## yecF, Uncharacterized protein YecF in Escherichia coli

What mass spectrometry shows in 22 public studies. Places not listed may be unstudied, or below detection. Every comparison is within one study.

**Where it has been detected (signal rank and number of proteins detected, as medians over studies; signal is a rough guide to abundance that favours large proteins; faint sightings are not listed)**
* cultured cells (Escherichia coli with Eggerthella lenta)	rank 420 of 1300 (1 study)
* cultured cells (Escherichia coli with Escherichia virus T7)	rank 1200 of 2700 (1 study)
* cultured cells	rank 1000 of 2100 (18 studies, middle half 850 to 1200)
* cultured cells (Escherichia coli with Escherichia phage hildybeyeler)	rank 1300 of 2400 (1 study)

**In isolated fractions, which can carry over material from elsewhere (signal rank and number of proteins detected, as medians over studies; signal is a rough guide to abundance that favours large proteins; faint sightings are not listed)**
* cultured cells, insoluble fraction	rank 510 of 2100 (1 study)

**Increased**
* Escherichia coli MG1655 cultures grown to mid-log phase | relA spoT double mutant vs wild type | 1.8× (n=3)
* Escherichia coli cells grown in M9 minimal medium | strain LY177 vs strain BW25113, both in glucose | 3.1× (n=3)
* Escherichia coli K-12 MG1655 cells in late stationary phase LB culture | tsp deletion vs wild type | 1.8× (n=3)

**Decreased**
* Escherichia coli BW25113 total proteome | combined ettA, uup, yheS and ybiT deletion vs wild type | 1.8× (n=2)
* Escherichia coli ATCC 25922 grown to early stationary phase in Mueller-Hinton broth | nitroxoline-resistant mutant M7 vs wild type | 1.6× (n=4)